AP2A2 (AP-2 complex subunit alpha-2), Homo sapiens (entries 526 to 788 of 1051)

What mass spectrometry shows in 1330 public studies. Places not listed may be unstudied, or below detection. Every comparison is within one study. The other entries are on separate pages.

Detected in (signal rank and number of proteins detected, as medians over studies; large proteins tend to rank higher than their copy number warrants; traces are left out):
- 3D bone model: no. 1400 of 3300 (1 study)
- HEK293 cells: no. 1800 of 6000 (45 studies, middle half 1300 to 2300)
- chorionic villi: no. 930 of 1500 (1 study)
- PANC-1 and stellate cell co-culture: no. 1100 of 2000 (1 study)
- seminal vesicle: no. 1000 of 1800 (1 study)
- double-positive cells: no. 1800 of 5800 (1 study)
- HUVEC-CS cells: no. 1900 of 5900 (1 study)
- right atrial appendage: no. 1500 of 3900 (1 study)
- DKFZ-BT40 cells: no. 1800 of 5600 (1 study)
- MDA-MB-415 cells: no. 1500 of 4000 (1 study)
- HepaRG cells: no. 1100 of 2200 (1 study)
- patient-derived glioblastoma cells: no. 1600 of 4100 (1 study)
- SW480 cells: no. 2000 of 6700 (8 studies, middle half 1000 to 2400)
- limbal epithelial stem cells: no. 1600 of 4100 (1 study)
- endometrial stromal cells: no. 870 of 1300 (1 study)
- triple-negative breast cancer cells: no. 1200 of 2300 (1 study)
- NCI-H1975 cells: no. 1800 of 5500 (2 studies, 1500 to 2100)
- gastric tumor tissue immune cells: no. 990 of 1600 (1 study)
- THP-1 cells (Homo sapiens with Semliki Forest virus): no. 1700 of 4900 (1 study)
- SK-N-SH cells (Homo sapiens with Japanese encephalitis virus): no. 1400 of 3200 (1 study)
- adipose tissue mast cells: no. 1300 of 3000 (1 study)
- ovary: no. 1500 of 3600 (2 studies, 1000 to 1900)
- stem cell-derived cerebral organoids: no. 1800 of 5600 (1 study)
- Huh7 cells (Homo sapiens with Severe acute respiratory syndrome coronavirus 2): no. 1900 of 5900 (2 studies, 1400 to 2400)
- Capan-2 cells: no. 1500 of 3600 (2 studies, 1400 to 1600)
- anus: no. 1300 of 2600 (1 study)
- HT-29 cells: no. 2100 of 7500 (5 studies, 1900 to 2600)
- HFE145 cells: no. 1200 of 2400 (1 study)
- pancreatic tumor stroma: no. 1100 of 1900 (1 study)
- embryonic stem cells: no. 2100 of 7100 (6 studies, 920 to 3500)
- tumor pericytes: no. 1900 of 5600 (1 study)
- HK-2 cells (Homo sapiens with Severe acute respiratory syndrome coronavirus 2): no. 1600 of 4300 (1 study)
- mammary epithelial and breast cancer cell lines: no. 1600 of 4300 (1 study)
- Ramos cells: no. 1900 of 5500 (4 studies, 1700 to 2400)
- ChiPS4 cells: no. 1600 of 3900 (1 study)
- endometrium: no. 1600 of 4000 (1 study)
- intrahepatic cholangiocarcinoma cell lines: no. 1300 of 2700 (1 study)
- DLD-1 cells: no. 1600 of 4200 (8 studies, middle half 1100 to 2200)
- lung adenocarcinoma cells: no. 2100 of 7100 (2 studies, 1100 to 3200)
- 92-1 cells: no. 1400 of 2900 (1 study)
- RERF-LC-KJ cells: no. 1400 of 3300 (1 study)
- cartilage chondrocytes: no. 1400 of 3100 (1 study)
- trophectoderm-like cells: no. 2400 of 8600 (1 study)
- prostate: no. 1700 of 4700 (2 studies, 1400 to 2100)
- skin mast cells: no. 1400 of 2900 (1 study)
- A431/CCKBR cells: no. 1500 of 3500 (1 study)
- LOUCY cells: no. 1500 of 3600 (1 study)
- bone marrow plasma cells: no. 1800 of 4900 (2 studies, 1200 to 2400)
- dermal microvascular endothelial cells: no. 2100 of 6700 (2 studies, 840 to 3300)
- QBI-293 cells: no. 2100 of 7000 (1 study)
- SU-DIPGXIII cells: no. 1300 of 2600 (1 study)
- SK-N-SH cells (Homo sapiens with West Nile virus): no. 1500 of 3200 (1 study)
- right ventricle myocardium: no. 1300 of 2600 (1 study)
- BT12 cells: no. 1200 of 2400 (1 study)
- oral squamous cell carcinoma: no. 1700 of 4600 (1 study)
- pancreatic cancer cell lines: no. 1500 of 3500 (1 study)
- H9 embryonic stem cells: no. 1700 of 4600 (1 study)
- OPM-2 cells: no. 2300 of 8100 (1 study)
- exocrine pancreas parenchyma: no. 1300 of 2500 (1 study)
- K029A cells: no. 2100 of 6600 (1 study)
- MV4-11 cells: no. 2100 of 6700 (5 studies, 1300 to 2200)
- GP2d cells: no. 2100 of 6200 (1 study)
- CD8+ T cell clones: no. 1400 of 2800 (1 study)
- nasal mucosa: no. 1600 of 4000 (1 study)
- skeletal muscle: no. 1400 of 3100 (4 studies, 1100 to 1700)
- gingiva: no. 990 of 1400 (1 study)
- UPMD2 cells: no. 1500 of 3200 (1 study)
- THP-1 cells: no. 1800 of 4800 (17 studies, middle half 1300 to 2500)
- LN-229 cells: no. 1200 of 2000 (2 studies, 590 to 1700)
- Hs 766T cells: no. 1400 of 2700 (1 study)
- H226 cells: no. 1500 of 3100 (1 study)
- colorectal tumor: no. 1700 of 4000 (5 studies, 820 to 2000)
- NT2 cells: no. 2100 of 6100 (2 studies, 1300 to 2800)
- PEER cells: no. 1500 of 3400 (1 study)
- osteosarcoma cells: no. 2200 of 7100 (1 study)
- HCT116 cells: no. 2000 of 5400 (30 studies, middle half 1600 to 2300)
- SW1710 cells: no. 1300 of 2500 (1 study)
- intermediate monocytes: no. 1700 of 4100 (1 study)
- H460 cells: no. 2200 of 6500 (1 study)
- PC-3 and PC-3M cells: no. 1400 of 2600 (1 study)
- MOLM-13 cells: no. 1900 of 4800 (4 studies, 1200 to 2500)
- BT40 cells: no. 1800 of 4600 (1 study)
- pancreatic tumor epithelium: no. 1500 of 3200 (1 study)
- pancreatic stellate cells: no. 1800 of 4200 (1 study)
- Huh7 cells (Homo sapiens with MERS coronavirus): no. 2200 of 6900 (1 study)
- gastric tumor tissue: no. 1000 of 1500 (1 study)
- metastatic tumor: no. 1200 of 2100 (1 study)
- lung alveoli: no. 1100 of 1700 (1 study)
- tonsil: no. 1600 of 3600 (2 studies, 1000 to 2200)
- brainstem organoids: no. 1500 of 3000 (1 study)
- pluripotent stem cells: no. 2000 of 5600 (1 study)
- trigeminal ganglion: no. 1300 of 2300 (1 study)
- MCF-7 cells: no. 2000 of 5200 (26 studies, middle half 1300 to 2400)
- heart: no. 1600 of 3500 (4 studies, 1200 to 2300)
- epidermis of skin equivalent: no. 1700 of 3700 (1 study)
- 451Lu cells: no. 1700 of 4000 (1 study)
- NB4 cells: no. 1900 of 4900 (2 studies, 1700 to 2200)
- OVSAHO cells: no. 1900 of 5000 (1 study)
- HMEC-1 cells: no. 1600 of 3300 (1 study)
- HaCaT cells: no. 2100 of 5800 (5 studies, 1700 to 3000)
- QH cells: no. 1600 of 3500 (1 study)
- AML blasts: no. 2100 of 5800 (2 studies, 1600 to 2600)
- differentiated neural progenitor cells: no. 2200 of 5900 (1 study)
- T-REx-293 cells: no. 2400 of 7100 (2 studies, 1900 to 2800)
- Caki-1 cells: no. 1600 of 3400 (1 study)
- B-ALL cells: no. 1200 of 1800 (1 study)
- sperm: no. 1400 of 2600 (9 studies, middle half 830 to 1500)
- T2 cells: no. 1900 of 4700 (1 study)
- temporal artery: no. 1800 of 4200 (1 study)
- cardiac microtissue: no. 1600 of 3300 (1 study)
- spleen: no. 1600 of 3200 (1 study)
- HT-1080 cells: no. 1900 of 4600 (4 studies, 1400 to 2900)
- JHOC-5 cells: no. 2300 of 6900 (2 studies, 2300 to 2400)
- SEM cells: no. 2600 of 8100 (1 study)
- SK-N-BE(2)-C cells: no. 1900 of 4700 (1 study)
- lymphoblastoid cells: no. 1700 of 3600 (2 studies, 1200 to 2200)
- left ventricle myocardium: no. 1500 of 2700 (2 studies, 1400 to 1600)
- 2102Ep cells: no. 1600 of 3200 (1 study)
- right atrium: no. 2100 of 5200 (2 studies, 1800 to 2400)
- LS1034 cells: no. 2500 of 7900 (1 study)
- B cells: no. 2000 of 4900 (2 studies, 800 to 3200)
- BT-549 cells: no. 2200 of 5900 (4 studies, 1700 to 2800)
- MOLT-16 cells: no. 1700 of 3400 (1 study)
- NALM-6 cells: no. 2600 of 8100 (1 study)
- ACH-3P cells: no. 1500 of 2600 (1 study)
- 22Rv1 cells: no. 2100 of 5200 (5 studies, 1300 to 2700)
- CD4+ T cells: no. 2600 of 7700 (2 studies, 2000 to 3100)
- giant cell tumor of bone cells: no. 2400 of 7000 (1 study)
- SK-MEL-2 cells: no. 2400 of 6600 (1 study)
- H1792 cells: no. 1600 of 2900 (1 study)
- CD34+ bone marrow cells: no. 1900 of 4100 (1 study)
- T-ALL cells: no. 2000 of 4800 (2 studies, 1400 to 2600)
- peripheral blood mononuclear cells: no. 2300 of 6100 (4 studies, 1200 to 2800)
- transplanted colon organoids: no. 2000 of 4700 (1 study)
- DAOY cells: no. 2300 of 5900 (2 studies, 1700 to 2800)
- skin tumor: no. 2400 of 6500 (1 study)
- SW620 cells: no. 2400 of 6700 (4 studies, 1800 to 2800)
- monocytes: no. 1600 of 2900 (2 studies, 1200 to 2000)
- CD8+ T cells: no. 1500 of 2600 (1 study)
- OE33 cells: no. 2000 of 4600 (2 studies, 1800 to 2200)
- OE19 cells: no. 1700 of 3200 (1 study)
- MEG-01 cells: no. 2500 of 7300 (2 studies, 2400 to 2600)
- RKO cells: no. 2200 of 5600 (8 studies, middle half 2000 to 2500)
- peripheral blood leukocytes: no. 1900 of 4100 (1 study)
- NUGC-4 cells: no. 1400 of 2300 (1 study)
- kidney organoids: no. 1800 of 3800 (2 studies, 1400 to 2200)
- THP-1 cells (Homo sapiens with Mycobacterium marinum): no. 1600 of 3100 (1 study)
- AGS cells: no. 2200 of 5300 (3 studies, 2100 to 2200)
- aortic smooth muscle cells: no. 2200 of 5300 (1 study)
- MFM223 and MDA-MB-231 cells: no. 2500 of 6900 (1 study)
- LS174T cells: no. 2100 of 4700 (2 studies, 2000 to 2200)
- CHME3 cells: no. 1900 of 3800 (1 study)
- T47D cells: no. 2200 of 5200 (6 studies, 940 to 2600)
- PL45 cells: no. 1500 of 2500 (1 study)
- SK-N-SH cells (Homo sapiens with Severe acute respiratory syndrome coronavirus 2): no. 2100 of 4600 (1 study)
- nasal epithelium ALI culture: no. 2000 of 4300 (1 study)
- H441 cells: no. 2600 of 7600 (3 studies, 1800 to 2700)
- prostate cancer cells: no. 2800 of 8400 (2 studies, 2700 to 2900)
- AMO-1 cells: no. 2200 of 5300 (1 study)
- P12-ICHIKAWA cells: no. 1800 of 3300 (1 study)
- U937 cells: no. 2400 of 6100 (4 studies, 1500 to 2800)
- HaCaT cells (Homo sapiens with Human alphaherpesvirus 1): no. 2300 of 5800 (1 study)
- skin organoid epidermis: no. 2600 of 7100 (1 study)
- CCRF-CEM cells: no. 1900 of 3600 (1 study)
- tumor interstitial fluid: no. 1500 of 2200 (1 study)
- RH36 cells: no. 2000 of 4300 (1 study)
- olfactory mucosa: no. 1800 of 3300 (1 study)
- tear fluid: no. 1700 of 3100 (3 studies, 830 to 1800)
- mammary xenograft tumor (Homo sapiens with Mus musculus): no. 2800 of 8100 (1 study)
- NCI-H292 cells: no. 1400 of 2000 (1 study)
- naive pluripotent stem cells: no. 2000 of 4300 (1 study)
- low-grade serous ovarian carcinoma cell lines: no. 2300 of 5500 (1 study)
- kidney tubules: no. 2200 of 5000 (1 study)
- acute myeloid leukemia cells: no. 2000 of 4300 (1 study)
- U1 cells (Homo sapiens with Human immunodeficiency virus 1): no. 2500 of 6400 (1 study)
- CuFi-5 cells: no. 1900 of 3700 (1 study)
- LPS141 cells: no. 2600 of 6600 (1 study)
- DU145 cells: no. 2500 of 6200 (2 studies, 2000 to 2900)
- NBL-S cells: no. 2000 of 3900 (1 study)
- OVCAR-3 cells: no. 3000 of 8700 (2 studies, 2400 to 3500)
- ES-2 cells: no. 2200 of 4800 (1 study)
- lymphoma cell lines: no. 3000 of 9100 (1 study)
- HL-60 cells: no. 2400 of 5500 (4 studies, 1200 to 3000)
- AML cells: no. 2400 of 5800 (4 studies, 1200 to 2900)
- VM-Cub-1 cells: no. 1600 of 2400 (1 study)
- prostate tumor orthograft (Homo sapiens with Mus musculus): no. 1700 of 3000 (1 study)
- nasal epithelium ALI culture (Homo sapiens with Severe acute respiratory syndrome coronavirus 2): no. 2100 of 4300 (1 study)
- platelets: no. 1900 of 3500 (4 studies, 1700 to 2600)
- KM12C cells: no. 2600 of 6800 (1 study)
- KBM-7 cells: no. 2800 of 7500 (1 study)
- HMy2.C1R cells: no. 2900 of 7700 (1 study)
- K562 cells: no. 2600 of 6100 (21 studies, middle half 2200 to 2900)
- T cells: no. 2300 of 4800 (4 studies, 1900 to 2400)
- Flp-In 293 cells: no. 2900 of 7700 (1 study)
- chronic lymphocytic leukemia cells: no. 2000 of 3800 (3 studies, 1400 to 2900)
- exocrine pancreas: no. 2500 of 5800 (2 studies, 1700 to 3300)
- iPSC-derived cardioids: no. 2200 of 4600 (1 study)
- iPSC-derived cardiomyocyte differentiation culture: no. 2200 of 4400 (1 study)
- H4 neuroglioma cells: no. 2000 of 3500 (1 study)
- colorectal adenoma: no. 2400 of 5200 (2 studies)
- A375 cells: no. 2600 of 6000 (12 studies, middle half 2300 to 2800)
- neutrophils: no. 1900 of 3100 (4 studies, 1400 to 2100)
- CD4+ CAR-T cells: no. 2400 of 5100 (1 study)
- HK-2 cells: no. 2300 of 4600 (2 studies, 1900 to 2600)
- UMRC-2 cells: no. 1700 of 2400 (1 study)
- urothelial tumoroids: no. 2100 of 3800 (1 study)
- diffuse intrinsic pontine glioma cells: no. 1900 of 3300 (1 study)
- NLF cells: no. 2000 of 3600 (1 study)
- SK-MEL-239 cells: no. 2300 of 4700 (1 study)
- U2OS cells: no. 2800 of 6500 (12 studies, middle half 2000 to 3800)
- luminal progenitor cells: no. 2600 of 5800 (1 study)
- MOLT-4 cells: no. 2600 of 5600 (2 studies, 2400 to 2700)
- LP-1 cells: no. 3100 of 8100 (1 study)
- SNU-387 cells: no. 2800 of 6300 (2 studies, 2600 to 2900)
- head and neck squamous cell carcinoma tumor: no. 3300 of 9200 (1 study)
- H1944 cells: no. 1800 of 2700 (1 study)
- OV231 cells: no. 3000 of 7200 (1 study)
- HEK293A cells: no. 2300 of 4400 (1 study)
- 2-cell embryo: no. 2700 of 6100 (1 study)
- HD-MB03 cells: no. 2300 of 4300 (2 studies, 2200 to 2500)
- CA1 region of hippocampus: no. 2600 of 5300 (1 study)
- activated CD4+ T cells: no. 2100 of 3400 (1 study)
- Expi293F cells: no. 2100 of 3400 (1 study)
- Flp-In T-REx 293 cells: no. 3300 of 8300 (1 study)
- AC16 cells (Homo sapiens with Severe acute respiratory syndrome coronavirus 2): no. 2400 of 4400 (1 study)
- HGEK-16 gingival keratinocytes (Homo sapiens with Aggregatibacter actinomycetemcomitans): no. 2100 of 3300 (1 study)
- ACHN cells: no. 2100 of 3400 (1 study)
- SCC61 cells: no. 2100 of 3300 (1 study)
- soleus muscle: no. 2500 of 4700 (2 studies, 1700 to 3300)
- NIH:OVCAR-3 cells: no. 2600 of 4900 (1 study)
- Ishikawa cells: no. 2700 of 5400 (2 studies, 2400 to 3000)
- HLE-B3 cells: no. 2500 of 4600 (1 study)
- induced regulatory T cells: no. 2200 of 3500 (1 study)
- low-density neutrophils: no. 2100 of 3200 (1 study)
- RCC4 cells: no. 3000 of 6300 (1 study)
- ECRF24 cells: no. 2200 of 3300 (1 study)
- occipital artery: no. 2500 of 4200 (1 study)
- HPB-ALL cells: no. 2200 of 3200 (1 study)
- colon cancer cells: no. 3000 of 6100 (1 study)
- CaOV3 cells: no. 2800 of 5000 (1 study)
- HGEK-16 gingival keratinocytes (Homo sapiens with Aggregatibacter aphrophilus): no. 2300 of 3300 (1 study)
- bronchoalveolar lavage fluid: no. 2700 of 4600 (1 study)
- KMS-34 cells: no. 2700 of 4700 (1 study)
- HCT-15 cells: no. 2900 of 5400 (1 study)
- MelJuso cells: no. 2300 of 3400 (1 study)
- HSB-2 cells: no. 2300 of 3300 (1 study)
- MD55A3 cells: no. 3600 of 7700 (1 study)
- urothelial tumor cells: no. 2500 of 3700 (1 study)
- ERα-CALUX cells: no. 2900 of 4700 (1 study)
- HCC1937 cells: no. 2700 of 4100 (1 study)
- HEL cells: no. 3200 of 5500 (1 study)
- KM12SM cells: no. 3600 of 6700 (1 study)
- interventricular septum: no. 3300 of 5400 (1 study)
- A375R cells: no. 3300 of 5600 (1 study)
- germinal vesicle oocytes: no. 3400 of 6000 (1 study)
- PEO1 cells: no. 3700 of 6300 (1 study)
- VL-17A cells: no. 4200 of 6100 (1 study)
- EBC-1 cells: no. 4800 of 7100 (1 study)

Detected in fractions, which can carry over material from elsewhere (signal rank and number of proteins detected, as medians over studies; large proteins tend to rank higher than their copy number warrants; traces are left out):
- angular gyrus, Sarkosyl-soluble fraction: no. 24 of 4000 (1 study)
- cerebral cortex, sarkosyl-insoluble fraction: no. 29 of 1800 (1 study)
- fetal cortex cerebroids, insoluble extracellular matrix fraction: no. 81 of 2500 (1 study)
- cerebral cortex, microvessels: no. 240 of 6100 (1 study)
- frontal cortex, high-speed pellet: no. 120 of 1100 (1 study)